Salivary gland proteins in Anopheles gambiae infected with Plasmodium berghei versus uninfected controls

Salivary glands were compared between female Anopheles gambiae mosquitoes fed on mice infected with Plasmodium berghei and mosquitoes from the same cohort fed on uninfected mice. Glands were dissected 21 days after feeding, when sporozoites have invaded them, and pooled per sample. Both mosquito and parasite proteins were identified, so parasite proteins can only be found in the infected glands.

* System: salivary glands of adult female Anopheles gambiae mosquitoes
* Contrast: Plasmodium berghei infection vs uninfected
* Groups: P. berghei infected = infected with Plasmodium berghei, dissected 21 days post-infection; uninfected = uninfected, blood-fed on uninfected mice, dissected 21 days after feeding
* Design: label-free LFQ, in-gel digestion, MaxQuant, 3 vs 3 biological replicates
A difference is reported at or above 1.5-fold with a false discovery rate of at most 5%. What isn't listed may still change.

Of 2684 proteins tested, 185 were higher and 5 lower in “P. berghei infected” than in “uninfected”.

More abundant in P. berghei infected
{"Gene name": "PBANKA_0711900", "Protein name": "heat shock protein 70", "Organism": "Plasmodium berghei", "Fold change": "83x", "Consistent replicates": "3/3"}
{"Gene name": "PBANKA_1006200", "Protein name": "sporozoite invasion-associated protein 1", "Organism": "Plasmodium berghei", "Fold change": "7.7x", "Consistent replicates": "3/3"}
{"Gene name": "PBANKA_1133400", "Protein name": "elongation factor 1-alpha", "Organism": "Plasmodium berghei", "Fold change": "6.4x", "Consistent replicates": "3/3"}
{"Gene name": "AGAP011369", "Protein name": "gelsolin", "Organism": "Anopheles gambiae", "Fold change": "5.5x", "Consistent replicates": "3/3"}
{"Gene name": "AGAP012401", "Protein name": "unspecified product", "Organism": "Anopheles gambiae", "Fold change": "3.7x", "Consistent replicates": "3/3"}
{"Gene name": "AGAP001826", "Protein name": "lipophorin", "Organism": "Anopheles gambiae", "Fold change": "3.2x", "Consistent replicates": "3/3"}
{"Gene name": "AGAP008060", "Protein name": "imaginal disc growth factor 2", "Organism": "Anopheles gambiae", "Fold change": "2.8x", "Consistent replicates": "3/3"}
{"Gene name": "AGAP004977", "Protein name": "prophenoloxidase 6", "Organism": "Anopheles gambiae", "Fold change": "2.4x", "Consistent replicates": "3/3"}
{"Gene name": "AGAP006103", "Protein name": "unspecified product", "Organism": "Anopheles gambiae", "Fold change": "2.2x", "Consistent replicates": "3/3"}
{"Gene name": "AGAP008364", "Protein name": "thioester-containing protein 15", "Organism": "Anopheles gambiae", "Fold change": "2.1x", "Consistent replicates": "3/3"}
{"Gene name": "AGAP011842", "Protein name": "signal peptidase complex subunit 2", "Organism": "Anopheles gambiae", "Fold change": "2x", "Consistent replicates": "3/3"}
{"Gene name": "AGAP008061", "Protein name": "imaginal disc growth factor 4", "Organism": "Anopheles gambiae", "Fold change": "2x", "Consistent replicates": "3/3"}
{"Gene name": "AGAP004960", "Protein name": "26S proteasome alpha 3 subunit", "Organism": "Anopheles gambiae", "Fold change": "1.9x", "Consistent replicates": "3/3"}
{"Gene name": "AGAP001313", "Protein name": "Muscular protein 20", "Organism": "Anopheles gambiae", "Fold change": "1.7x", "Consistent replicates": "3/3"}

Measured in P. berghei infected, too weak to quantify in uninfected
{"Gene name": "PBANKA_0714300", "Description": "small heat shock protein HSP20", "Matched species": "Plasmodium berghei", "Replicates detected": "3/3"}
{"Gene name": "PBANKA_1326400", "Description": "glyceraldehyde-3-phosphate dehydrogenase", "Matched species": "Plasmodium berghei", "Replicates detected": "3/3"}
{"Gene name": "PBANKA_0405200", "Description": "T-complex protein 1 subunit beta, putative", "Matched species": "Plasmodium berghei", "Replicates detected": "3/3"}
{"Gene name": "PBANKA_1231800", "Description": "60S ribosomal protein L12, putative", "Matched species": "Plasmodium berghei", "Replicates detected": "3/3"}
{"Gene name": "PBANKA_1206900", "Description": "tubulin beta chain, putative", "Matched species": "Plasmodium berghei", "Replicates detected": "3/3"}
{"Gene name": "LDH", "Description": "L-lactate dehydrogenase", "Matched species": "Plasmodium berghei", "Replicates detected": "3/3"}
{"Gene name": "PBANKA_0941900", "Description": "histone H4, putative", "Matched species": "Plasmodium berghei", "Replicates detected": "3/3"}
{"Gene name": "PBANKA_1308600", "Description": "fructose-bisphosphate aldolase 2", "Matched species": "Plasmodium berghei", "Replicates detected": "3/3"}
{"Gene name": "PBANKA_1302800", "Description": "thioredoxin peroxidase 1", "Matched species": "Plasmodium berghei", "Replicates detected": "3/3"}
{"Gene name": "ACT1", "Description": "Actin-1", "Matched species": "Plasmodium berghei", "Replicates detected": "3/3"}
{"Gene name": "PBANKA_0417700", "Description": "alpha tubulin 1", "Matched species": "Plasmodium berghei", "Replicates detected": "3/3"}
{"Gene name": "PBANKA_0807600", "Description": "40S ribosomal protein S11, putative", "Matched species": "Plasmodium berghei", "Replicates detected": "3/3"}
{"Gene name": "PBANKA_1422900", "Description": "PIMMS22 protein", "Matched species": "Plasmodium berghei", "Replicates detected": "3/3"}
{"Gene name": "PBANKA_0310900", "Description": "T-complex protein 1 subunit theta, putative", "Matched species": "Plasmodium berghei", "Replicates detected": "3/3"}
{"Gene name": "PBANKA_1206100", "Description": "eukaryotic translation initiation factor 3 subunit D, putative", "Matched species": "Plasmodium berghei", "Replicates detected": "3/3"}
{"Gene name": "PBANKA_1032700", "Description": "CUGBP Elav-like family member 2, putative", "Matched species": "Plasmodium berghei", "Replicates detected": "3/3"}
{"Gene name": "PBANKA_0712600", "Description": "14-3-3 protein", "Matched species": "Plasmodium berghei", "Replicates detected": "3/3"}
{"Gene name": "PBANKA_1437300", "Description": "endoplasmin, putative", "Matched species": "Plasmodium berghei", "Replicates detected": "3/3"}
{"Gene name": "PBANKA_0805700", "Description": "heat shock protein 90, putative", "Matched species": "Plasmodium berghei", "Replicates detected": "3/3"}
{"Gene name": "ENO", "Description": "Enolase", "Matched species": "Plasmodium berghei", "Replicates detected": "3/3"}
{"Gene name": "PBANKA_0916200", "Description": "T-complex protein 1 subunit alpha, putative", "Matched species": "Plasmodium berghei", "Replicates detected": "3/3"}
{"Gene name": "PBANKA_0522800", "Description": "40S ribosomal protein S19, putative", "Matched species": "Plasmodium berghei", "Replicates detected": "3/3"}
{"Gene name": "PBANKA_0820200", "Description": "thioredoxin-like protein 1, putative", "Matched species": "Plasmodium berghei", "Replicates detected": "3/3"}
{"Gene name": "PBANKA_1216500", "Description": "peptidyl-prolyl cis-trans isomerase, putative", "Matched species": "Plasmodium berghei", "Replicates detected": "3/3"}
{"Gene name": "PBANKA_1324400", "Description": "60S ribosomal protein L27, putative", "Matched species": "Plasmodium berghei", "Replicates detected": "3/3"}
{"Gene name": "PBANKA_0214500", "Description": "IMP1-like protein, putative", "Matched species": "Plasmodium berghei", "Replicates detected": "3/3"}
{"Gene name": "PBANKA_0617100", "Description": "60S ribosomal protein L11a, putative", "Matched species": "Plasmodium berghei", "Replicates detected": "3/3"}
{"Gene name": "PBANKA_1117500", "Description": "ribosomal protein L27a, putative", "Matched species": "Plasmodium berghei", "Replicates detected": "3/3"}
{"Gene name": "PBANKA_1365200", "Description": "thioredoxin-related protein, putative", "Matched species": "Plasmodium berghei", "Replicates detected": "3/3"}
{"Gene name": "PBANKA_1410400", "Description": "V-type proton ATPase catalytic subunit A, putative", "Matched species": "Plasmodium berghei", "Replicates detected": "3/3"}
{"Gene name": "PBANKA_0922100", "Description": "40S ribosomal protein S18, putative", "Matched species": "Plasmodium berghei", "Replicates detected": "3/3"}
{"Gene name": "PBANKA_0937700", "Description": "60S ribosomal protein L36, putative", "Matched species": "Plasmodium berghei", "Replicates detected": "3/3"}
{"Gene name": "PBANKA_1107600", "Description": "6-cysteine protein", "Matched species": "Plasmodium berghei", "Replicates detected": "3/3"}
{"Gene name": "PBANKA_0605900", "Description": "conserved Plasmodium protein, unknown function", "Matched species": "Plasmodium berghei", "Replicates detected": "3/3"}
{"Gene name": "PBANKA_1354400", "Description": "60S ribosomal protein L18, putative", "Matched species": "Plasmodium berghei", "Replicates detected": "3/3"}
{"Gene name": "PBANKA_1423600", "Description": "40S ribosomal protein S16, putative", "Matched species": "Plasmodium berghei", "Replicates detected": "3/3"}
{"Gene name": "PBANKA_0701900", "Description": "GPI-anchored micronemal antigen, putative", "Matched species": "Plasmodium berghei", "Replicates detected": "3/3"}
{"Gene name": "PBANKA_0405300", "Description": "40S ribosomal protein S23, putative", "Matched species": "Plasmodium berghei", "Replicates detected": "3/3"}
{"Gene name": "PBANKA_1240600", "Description": "inner membrane complex protein 1g, putative", "Matched species": "Plasmodium berghei", "Replicates detected": "3/3"}
{"Gene name": "PBANKA_0617200", "Description": "40S ribosomal protein S10, putative", "Matched species": "Plasmodium berghei", "Replicates detected": "3/3"}
{"Gene name": "PBANKA_0906500", "Description": "60S ribosomal protein L28, putative", "Matched species": "Plasmodium berghei", "Replicates detected": "3/3"}
{"Gene name": "PBANKA_1202000", "Description": "inner membrane complex protein 1c", "Matched species": "Plasmodium berghei", "Replicates detected": "3/3"}
{"Gene name": "PBANKA_0819000", "Description": "glideosome-associated protein 50, putative", "Matched species": "Plasmodium berghei", "Replicates detected": "3/3"}
{"Gene name": "PBANKA_1135100", "Description": "40S ribosomal protein S15, putative", "Matched species": "Plasmodium berghei", "Replicates detected": "3/3"}
{"Gene name": "PBANKA_1320900", "Description": "thioredoxin 1, putative", "Matched species": "Plasmodium berghei", "Replicates detected": "3/3"}
{"Gene name": "PBANKA_1423300", "Description": "DNA/RNA-binding protein Alba 1, putative", "Matched species": "Plasmodium berghei", "Replicates detected": "3/3"}
{"Gene name": "PBANKA_0823400", "Description": "phosphoglycerate kinase, putative", "Matched species": "Plasmodium berghei", "Replicates detected": "3/3"}
{"Gene name": "PBANKA_1441100", "Description": "haloacid dehalogenase-like hydrolase, putative", "Matched species": "Plasmodium berghei", "Replicates detected": "3/3"}
{"Gene name": "PBANKA_0938400", "Description": "endoplasmic reticulum-resident calcium binding protein, putative", "Matched species": "Plasmodium berghei", "Replicates detected": "3/3"}
{"Gene name": "PBANKA_0932200", "Description": "peptidyl-prolyl cis-trans isomerase, putative", "Matched species": "Plasmodium berghei", "Replicates detected": "3/3"}
{"Gene name": "PBANKA_0402600", "Description": "inner membrane complex protein 1a", "Matched species": "Plasmodium berghei", "Replicates detected": "3/3"}
{"Gene name": "PBANKA_1459500", "Description": "myosin A-tail interacting protein", "Matched species": "Plasmodium berghei", "Replicates detected": "3/3"}
{"Gene name": "PBANKA_1113000", "Description": "purine nucleoside phosphorylase, putative", "Matched species": "Plasmodium berghei", "Replicates detected": "3/3"}
{"Gene name": "PBANKA_1234200", "Description": "40S ribosomal protein S24, putative", "Matched species": "Plasmodium berghei", "Replicates detected": "3/3"}
{"Gene name": "PBANKA_0712200", "Description": "BEM46-like protein, putative", "Matched species": "Plasmodium berghei", "Replicates detected": "3/3"}
{"Gene name": "PBANKA_0918000", "Description": "60S acidic ribosomal protein P0, putative", "Matched species": "Plasmodium berghei", "Replicates detected": "3/3"}
{"Gene name": "PBANKA_0603200", "Description": "eukaryotic translation initiation factor 5A, putative", "Matched species": "Plasmodium berghei", "Replicates detected": "3/3"}
{"Gene name": "PBANKA_1451200", "Description": "p25-alpha family protein, putative", "Matched species": "Plasmodium berghei", "Replicates detected": "3/3"}
{"Gene name": "PBANKA_1126200", "Description": "protein DJ-1, putative", "Matched species": "Plasmodium berghei", "Replicates detected": "3/3"}
{"Gene name": "PBANKA_0941800", "Description": "histone H2B, putative", "Matched species": "Plasmodium berghei", "Replicates detected": "3/3"}
{"Gene name": "PBANKA_1018600", "Description": "60S ribosomal protein L21, putative", "Matched species": "Plasmodium berghei", "Replicates detected": "3/3"}
{"Gene name": "PBANKA_1013100", "Description": "60S ribosomal protein L14, putative", "Matched species": "Plasmodium berghei", "Replicates detected": "3/3"}
{"Gene name": "PBANKA_0619200", "Description": "secreted ookinete protein, putative", "Matched species": "Plasmodium berghei", "Replicates detected": "3/3"}
{"Gene name": "PBANKA_1030300", "Description": "nuclear transport factor 2, putative", "Matched species": "Plasmodium berghei", "Replicates detected": "3/3"}
{"Gene name": "PBANKA_1006300", "Description": "perforin-like protein 1", "Matched species": "Plasmodium berghei", "Replicates detected": "3/3"}
{"Gene name": "PBANKA_1117700", "Description": "malate dehydrogenase, putative", "Matched species": "Plasmodium berghei", "Replicates detected": "3/3"}
{"Gene name": "PBANKA_0718800", "Description": "small GTP-binding protein sar1, putative", "Matched species": "Plasmodium berghei", "Replicates detected": "3/3"}
{"Gene name": "PBANKA_1238800", "Description": "karyopherin beta, putative", "Matched species": "Plasmodium berghei", "Replicates detected": "3/3"}
{"Gene name": "PBANKA_1456100", "Description": "40S ribosomal protein S17, putative", "Matched species": "Plasmodium berghei", "Replicates detected": "3/3"}
{"Gene name": "PBANKA_0906400", "Description": "60S ribosomal protein L35ae, putative", "Matched species": "Plasmodium berghei", "Replicates detected": "3/3"}
{"Gene name": "PBANKA_0602700", "Description": "nucleosome assembly protein, putative", "Matched species": "Plasmodium berghei", "Replicates detected": "3/3"}
{"Gene name": "PBANKA_0941500", "Description": "40S ribosomal protein S4, putative", "Matched species": "Plasmodium berghei", "Replicates detected": "3/3"}
{"Gene name": "PBANKA_1204400", "Description": "DNA/RNA-binding protein Alba 3, putative", "Matched species": "Plasmodium berghei", "Replicates detected": "3/3"}
{"Gene name": "PBANKA_1422700", "Description": "superoxide dismutase", "Matched species": "Plasmodium berghei", "Replicates detected": "3/3"}
{"Gene name": "UIS2", "Description": "Serine/threonine-protein phosphatase UIS2", "Matched species": "Plasmodium berghei", "Replicates detected": "3/3"}
{"Gene name": "PBANKA_0930300", "Description": "GTP-binding nuclear protein RAN/TC4, putative", "Matched species": "Plasmodium berghei", "Replicates detected": "3/3"}
{"Gene name": "PBANKA_0402700", "Description": "inner membrane complex protein 1e", "Matched species": "Plasmodium berghei", "Replicates detected": "3/3"}
{"Gene name": "PBANKA_0915000", "Description": "apical membrane antigen 1", "Matched species": "Plasmodium berghei", "Replicates detected": "3/3"}
{"Gene name": "PBANKA_1429200", "Description": "kelch domain-containing protein, putative", "Matched species": "Plasmodium berghei", "Replicates detected": "3/3"}
{"Gene name": "PBANKA_1425200", "Description": "sporozoite surface protein 3", "Matched species": "Plasmodium berghei", "Replicates detected": "3/3"}
{"Gene name": "ARG", "Description": "Arginase", "Matched species": "Plasmodium berghei", "Replicates detected": "3/3"}
{"Gene name": "PLSCR", "Description": "Phospholipid scramblase", "Matched species": "Plasmodium berghei", "Replicates detected": "3/3"}
{"Gene name": "PBANKA_1106700", "Description": "60S ribosomal protein L4, putative", "Matched species": "Plasmodium berghei", "Replicates detected": "3/3"}
{"Gene name": "PBANKA_0414600", "Description": "40S ribosomal protein S15A, putative", "Matched species": "Plasmodium berghei", "Replicates detected": "3/3"}
{"Gene name": "PBANKA_1329300", "Description": "40S ribosomal protein S3, putative", "Matched species": "Plasmodium berghei", "Replicates detected": "3/3"}
{"Gene name": "PBANKA_0703900", "Description": "receptor for activated c kinase, putative", "Matched species": "Plasmodium berghei", "Replicates detected": "3/3"}
{"Gene name": "PBANKA_1019400", "Description": "60S ribosomal protein L7-3, putative", "Matched species": "Plasmodium berghei", "Replicates detected": "3/3"}
{"Gene name": "PBANKA_1310800", "Description": "40S ribosomal protein S5, putative", "Matched species": "Plasmodium berghei", "Replicates detected": "3/3"}
{"Gene name": "PBANKA_0909000", "Description": "carbonic anhydrase, putative", "Matched species": "Plasmodium berghei", "Replicates detected": "3/3"}
{"Gene name": "PBANKA_1120400", "Description": "inner membrane complex protein 1j, putative", "Matched species": "Plasmodium berghei", "Replicates detected": "3/3"}
{"Gene name": "PBANKA_1137800", "Description": "glideosome-associated connector", "Matched species": "Plasmodium berghei", "Replicates detected": "3/3"}
{"Gene name": "PBANKA_0833000", "Description": "profilin", "Matched species": "Plasmodium berghei", "Replicates detected": "3/3"}
{"Gene name": "PBANKA_1407600", "Description": "60S ribosomal protein L24, putative", "Matched species": "Plasmodium berghei", "Replicates detected": "3/3"}
{"Gene name": "AGAP011789", "Description": "CLIP-domain serine protease", "Matched species": "Anopheles gambiae", "Replicates detected": "3/3"}
{"Gene name": "PBANKA_1219300", "Description": "heat shock protein 110, putative", "Matched species": "Plasmodium berghei", "Replicates detected": "3/3"}
{"Gene name": "PBANKA_0505100", "Description": "ADP-ribosylation factor 1, putative", "Matched species": "Plasmodium berghei", "Replicates detected": "3/3"}
{"Gene name": "PBANKA_1137000", "Description": "bergheilysin", "Matched species": "Plasmodium berghei", "Replicates detected": "3/3"}
{"Gene name": "PBANKA_0501400", "Description": "rhoptry neck protein 12", "Matched species": "Plasmodium berghei", "Replicates detected": "3/3"}
{"Gene name": "PBANKA_0304700", "Description": "serine repeat antigen 5", "Matched species": "Plasmodium berghei", "Replicates detected": "3/3"}
{"Gene name": "PBANKA_1424300", "Description": "NPL domain-containing protein, putative", "Matched species": "Plasmodium berghei", "Replicates detected": "3/3"}
{"Gene name": "PBANKA_1209400", "Description": "inner membrane complex sub-compartment protein 1", "Matched species": "Plasmodium berghei", "Replicates detected": "3/3"}
{"Gene name": "PBANKA_1123700", "Description": "conserved Plasmodium protein, unknown function", "Matched species": "Plasmodium berghei", "Replicates detected": "3/3"}
{"Gene name": "PBANKA_1423500", "Description": "60S ribosomal protein L13-2, putative", "Matched species": "Plasmodium berghei", "Replicates detected": "3/3"}
{"Gene name": "PBANKA_0814200", "Description": "elongation factor 1-beta, putative", "Matched species": "Plasmodium berghei", "Replicates detected": "3/3"}
{"Gene name": "PBANKA_1115300", "Description": "glideosome-associated protein 40, putative", "Matched species": "Plasmodium berghei", "Replicates detected": "3/3"}
{"Gene name": "PBANKA_1342500", "Description": "conserved Plasmodium protein, unknown function", "Matched species": "Plasmodium berghei", "Replicates detected": "3/3"}
{"Gene name": "AGAP011792", "Description": "CLIP-domain serine protease", "Matched species": "Anopheles gambiae", "Replicates detected": "3/3"}
{"Gene name": "PBANKA_1401300", "Description": "40S ribosomal protein S7, putative", "Matched species": "Plasmodium berghei", "Replicates detected": "3/3"}
{"Gene name": "PBANKA_1317400", "Description": "HSP90 co-chaperone p23, putative", "Matched species": "Plasmodium berghei", "Replicates detected": "3/3"}
{"Gene name": "PBANKA_1019500", "Description": "60S ribosomal protein L5, putative", "Matched species": "Plasmodium berghei", "Replicates detected": "3/3"}
{"Gene name": "PBANKA_1352000", "Description": "elongation factor 1-gamma, putative", "Matched species": "Plasmodium berghei", "Replicates detected": "3/3"}
{"Gene name": "PBANKA_1215600", "Description": "40S ribosomal protein S3A, putative", "Matched species": "Plasmodium berghei", "Replicates detected": "3/3"}
{"Gene name": "PBANKA_0717800", "Description": "60S ribosomal protein L15, putative", "Matched species": "Plasmodium berghei", "Replicates detected": "3/3"}
{"Gene name": "PBANKA_1346700", "Description": "60S ribosomal protein L23, putative", "Matched species": "Plasmodium berghei", "Replicates detected": "3/3"}
{"Gene name": "PBANKA_1033900", "Description": "40S ribosomal protein S8e, putative", "Matched species": "Plasmodium berghei", "Replicates detected": "3/3"}
{"Gene name": "PBANKA_1022000", "Description": "40S ribosomal protein S25, putative", "Matched species": "Plasmodium berghei", "Replicates detected": "3/3"}
{"Gene name": "RPS2", "Description": "Small ribosomal subunit protein uS2", "Matched species": "Plasmodium berghei", "Replicates detected": "3/3"}
{"Gene name": "PBANKA_1351900", "Description": "60S ribosomal protein L6, putative", "Matched species": "Plasmodium berghei", "Replicates detected": "3/3"}
{"Gene name": "PBANKA_1034500", "Description": "conserved protein, unknown function", "Matched species": "Plasmodium berghei", "Replicates detected": "3/3"}
{"Gene name": "CSP", "Description": "Circumsporozoite protein", "Matched species": "Plasmodium berghei", "Replicates detected": "3/3"}
{"Gene name": "PBANKA_1357200", "Description": "endoplasmic reticulum chaperone GRP170, putative", "Matched species": "Plasmodium berghei", "Replicates detected": "3/3"}
{"Gene name": "PBANKA_1218200", "Description": "T-complex protein 1 subunit epsilon, putative", "Matched species": "Plasmodium berghei", "Replicates detected": "3/3"}
{"Gene name": "PBANKA_0931100", "Description": "conserved protein, unknown function", "Matched species": "Plasmodium berghei", "Replicates detected": "3/3"}
{"Gene name": "PBANKA_0619100", "Description": "40S ribosomal protein S5, putative", "Matched species": "Plasmodium berghei", "Replicates detected": "3/3"}
{"Gene name": "PBANKA_1355100", "Description": "40S ribosomal protein S6, putative", "Matched species": "Plasmodium berghei", "Replicates detected": "3/3"}
{"Gene name": "PBANKA_0511900", "Description": "60S ribosomal protein L3, putative", "Matched species": "Plasmodium berghei", "Replicates detected": "3/3"}
{"Gene name": "PBANKA_1311300", "Description": "inner membrane complex protein, putative", "Matched species": "Plasmodium berghei", "Replicates detected": "3/3"}
{"Gene name": "PBANKA_1103100", "Description": "actin-depolymerizing factor 1", "Matched species": "Plasmodium berghei", "Replicates detected": "3/3"}
{"Gene name": "PBANKA_1204200", "Description": "IMP1-like protein, putative", "Matched species": "Plasmodium berghei", "Replicates detected": "3/3"}
{"Gene name": "PBANKA_1142400", "Description": "nucleoside diphosphate kinase b, putative", "Matched species": "Plasmodium berghei", "Replicates detected": "3/3"}
{"Gene name": "PBANKA_1354900", "Description": "inner membrane complex protein 1k, putative", "Matched species": "Plasmodium berghei", "Replicates detected": "3/3"}
{"Gene name": "PBANKA_0830400", "Description": "G2 protein", "Matched species": "Plasmodium berghei", "Replicates detected": "3/3"}
{"Gene name": "PBANKA_1309900", "Description": "M17 leucyl aminopeptidase, putative", "Matched species": "Plasmodium berghei", "Replicates detected": "3/3"}
{"Gene name": "AGAP001905", "Description": "zinc finger RNA-binding protein", "Matched species": "Anopheles gambiae", "Replicates detected": "3/3"}
{"Gene name": "PBANKA_1410300", "Description": "M1-family alanyl aminopeptidase, putative", "Matched species": "Plasmodium berghei", "Replicates detected": "3/3"}
{"Gene name": "PBANKA_1229200", "Description": "60S ribosomal protein L19, putative", "Matched species": "Plasmodium berghei", "Replicates detected": "3/3"}
{"Gene name": "PBANKA_0523900", "Description": "glideosome associated protein with multiple membrane spans 2, putative", "Matched species": "Plasmodium berghei", "Replicates detected": "3/3"}
{"Gene name": "PBANKA_1360300", "Description": "DNA/RNA-binding protein Alba 4, putative", "Matched species": "Plasmodium berghei", "Replicates detected": "3/3"}
{"Gene name": "PBANKA_1338900", "Description": "glideosome associated protein with multiple membrane spans 1, putative", "Matched species": "Plasmodium berghei", "Replicates detected": "3/3"}
{"Gene name": "PBANKA_1035900", "Description": "glycerophosphodiester phosphodiesterase, putative", "Matched species": "Plasmodium berghei", "Replicates detected": "3/3"}
{"Gene name": "PBANKA_0405500", "Description": "60S ribosomal protein L7, putative", "Matched species": "Plasmodium berghei", "Replicates detected": "3/3"}
{"Gene name": "PBANKA_0209000", "Description": "protein E140, putative", "Matched species": "Plasmodium berghei", "Replicates detected": "3/3"}
{"Gene name": "AGAP006348", "Description": "leucine-rich immune protein (Long)", "Matched species": "Anopheles gambiae", "Replicates detected": "3/3"}
{"Gene name": "PBANKA_1134100", "Description": "T-complex protein 1 subunit delta, putative", "Matched species": "Plasmodium berghei", "Replicates detected": "3/3"}
{"Gene name": "PBANKA_1026200", "Description": "NADP-specific glutamate dehydrogenase, putative", "Matched species": "Plasmodium berghei", "Replicates detected": "3/3"}
{"Gene name": "PBANKA_0302500", "Description": "hexose transporter", "Matched species": "Plasmodium berghei", "Replicates detected": "3/3"}
{"Gene name": "PBANKA_1434900", "Description": "raf kinase inhibitor, putative", "Matched species": "Plasmodium berghei", "Replicates detected": "3/3"}
{"Gene name": "PBANKA_0205400", "Description": "proteasome subunit beta type-3, putative", "Matched species": "Plasmodium berghei", "Replicates detected": "3/3"}
{"Gene name": "PBANKA_1305100", "Description": "60S ribosomal protein L1, putative", "Matched species": "Plasmodium berghei", "Replicates detected": "3/3"}
{"Gene name": "PBANKA_0306800", "Description": "ATP-dependent RNA helicase UAP56, putative", "Matched species": "Plasmodium berghei", "Replicates detected": "3/3"}
{"Gene name": "PBANKA_0418200", "Description": "ras-related protein RAB7, putative", "Matched species": "Plasmodium berghei", "Replicates detected": "3/3"}
{"Gene name": "PBANKA_1464900", "Description": "rhoptry neck protein 3, putative", "Matched species": "Plasmodium berghei", "Replicates detected": "3/3"}
{"Gene name": "PBANKA_0406500", "Description": "T-complex protein 1 subunit eta, putative", "Matched species": "Plasmodium berghei", "Replicates detected": "3/3"}
{"Gene name": "PBANKA_1122900", "Description": "hexokinase, putative", "Matched species": "Plasmodium berghei", "Replicates detected": "3/3"}
{"Gene name": "PBANKA_0910900", "Description": "sporozoite surface protein essential for liver stage development", "Matched species": "Plasmodium berghei", "Replicates detected": "3/3"}
{"Gene name": "PBANKA_0903600", "Description": "dynamin-like protein, putative", "Matched species": "Plasmodium berghei", "Replicates detected": "3/3"}
{"Gene name": "PBANKA_0503600", "Description": "60S ribosomal protein L30e, putative", "Matched species": "Plasmodium berghei", "Replicates detected": "3/3"}
{"Gene name": "PBANKA_1008800", "Description": "glucose-6-phosphate isomerase, putative", "Matched species": "Plasmodium berghei", "Replicates detected": "3/3"}
{"Gene name": "PBS36", "Description": "Sporozoite surface protein P36", "Matched species": "Plasmodium berghei", "Replicates detected": "3/3"}
{"Gene name": "PBANKA_0912100", "Description": "casein kinase 1, putative", "Matched species": "Plasmodium berghei", "Replicates detected": "3/3"}
{"Gene name": "PBANKA_1329700", "Description": "26S proteasome regulatory subunit RPN2, putative", "Matched species": "Plasmodium berghei", "Replicates detected": "3/3"}
{"Gene name": "PBANKA_0306600", "Description": "conserved Plasmodium protein, unknown function", "Matched species": "Plasmodium berghei", "Replicates detected": "3/3"}
{"Gene name": "PBANKA_1433600", "Description": "thrombospondin-related apical membrane protein", "Matched species": "Plasmodium berghei", "Replicates detected": "3/3"}
{"Gene name": "PBANKA_0107300", "Description": "T-complex protein 1 subunit zeta, putative", "Matched species": "Plasmodium berghei", "Replicates detected": "3/3"}
{"Gene name": "PBANKA_0914300", "Description": "protein disulfide-isomerase, putative", "Matched species": "Plasmodium berghei", "Replicates detected": "3/3"}
{"Gene name": "PBANKA_1456700", "Description": "conserved Plasmodium protein, unknown function", "Matched species": "Plasmodium berghei", "Replicates detected": "3/3"}
{"Gene name": "PBANKA_0817700", "Description": "RNA-binding protein musashi, putative", "Matched species": "Plasmodium berghei", "Replicates detected": "3/3"}
{"Gene name": "PBANKA_0711200", "Description": "ubiquitin-like protein, putative", "Matched species": "Plasmodium berghei", "Replicates detected": "3/3"}
{"Gene name": "PBANKA_1235600", "Description": "adenosylhomocysteinase, putative", "Matched species": "Plasmodium berghei", "Replicates detected": "3/3"}
{"Gene name": "PBANKA_0929900", "Description": "heat shock protein 90, putative", "Matched species": "Plasmodium berghei", "Replicates detected": "3/3"}
{"Gene name": "PBANKA_1422400", "Description": "importin subunit beta, putative", "Matched species": "Plasmodium berghei", "Replicates detected": "3/3"}

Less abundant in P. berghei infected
{"Symbol": "AGAP006469", "Description": "cell growth-regulating nucleolar protein", "Fold change": "2.7x", "Consistent replicates": "3/3"}
{"Symbol": "AGAP004824", "Description": "translation initiation factor 5B", "Fold change": "2.3x", "Consistent replicates": "3/3"}
{"Symbol": "D7r3", "Description": "Short form salivary protein D7R3", "Fold change": "2.1x", "Consistent replicates": "3/3"}
{"Symbol": "AGAP008440", "Description": "urate oxidase", "Fold change": "1.6x", "Consistent replicates": "3/3"}
{"Symbol": "AGAP011971", "Description": "Ser/Thr protein phosphatase/nucleotidase", "Fold change": "1.5x", "Consistent replicates": "3/3"}

Many of the proteins that rise or are found only with infection belong to the parasite itself, including heat shock protein 70, sporozoite invasion-associated protein 1 and a set of glycolytic enzymes, tubulins and ribosomal proteins. These reflect the presence of sporozoites rather than a response by the gland. Several mosquito proteins that rise are abundant in the haemolymph, including lipophorin, prophenoloxidase 6 and thioester-containing protein 15, and they probably enter glands damaged by sporozoite invasion rather than being made there.